Macaca fascicularis ITM2C Integral membrane protein 2C

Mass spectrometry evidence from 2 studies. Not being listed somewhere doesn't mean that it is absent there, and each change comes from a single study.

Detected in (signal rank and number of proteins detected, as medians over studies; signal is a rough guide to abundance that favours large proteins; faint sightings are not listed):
  cerebral cortex [no. 2800 of 5300 (1 study)]
  spinal cord [no. 3400 of 5200 (1 study)]

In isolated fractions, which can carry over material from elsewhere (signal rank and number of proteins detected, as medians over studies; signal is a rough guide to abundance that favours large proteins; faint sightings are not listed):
  cerebral cortex, synaptosomes [no. 2300 of 7900 (1 study)]